histidine triad nucleotide-binding protein 2, mitochondrial isoform X2 (XP_005660263.1), Sus scrofa

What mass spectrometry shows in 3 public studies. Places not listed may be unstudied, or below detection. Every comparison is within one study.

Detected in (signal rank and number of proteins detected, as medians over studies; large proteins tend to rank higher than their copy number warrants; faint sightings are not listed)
heart	no. 410 of 1300 (2 studies, 370 to 460)
skeletal muscle	no. 800 of 1800 (2 studies, 710 to 890)
skeletal muscle (upper arm)	no. 880 of 1600 (1 study)
skeletal muscle (thigh)	no. 970 of 1700 (1 study)

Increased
satellite cells isolated from skeletal muscle of 3-day-old pigs and expanded in culture | differentiated vs proliferating, DMD | 1.7x (n=4)

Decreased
skeletal muscle of domestic pigs | DMD exon 52 deletion vs wild type, younger than 1 week | 1.7x (n=4)